== dhrs13a.3 Zgc:101719, Danio rerio ==

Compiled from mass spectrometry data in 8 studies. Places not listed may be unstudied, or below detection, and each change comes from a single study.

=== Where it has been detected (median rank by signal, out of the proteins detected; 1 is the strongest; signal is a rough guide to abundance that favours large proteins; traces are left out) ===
* larva: rank 1200 of 6000 (1 study)
* atrium: rank 1300 of 5300 (1 study)
* liver: rank 1400 of 5200 (1 study)
* PAC2 cells: rank 1700 of 6400 (1 study)
* gastrointestinal tract: rank 920 of 1700 (1 study)
* sperm: rank 1800 of 4700 (1 study)
* ventricle: rank 1900 of 5000 (1 study)
* eye: rank 1900 of 2700 (1 study)
* larval trunk: rank 3800 of 5700 (1 study)

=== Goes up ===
* day 14 (stationary phase) vs day 8 (exponential phase) [zebrafish PAC2 embryonic cell line cultured cells]: 1.5× (n=4)
* day 28 (late stationary phase) vs day 4 (early exponential phase) [zebrafish PAC2 embryonic cell line cultured cells]: 2× (n=3)
* day 18 (early stationary phase) vs day 7 (mid-exponential phase) [zebrafish PAC2 embryonic cell line cultured cells]: 1.9× (n=3)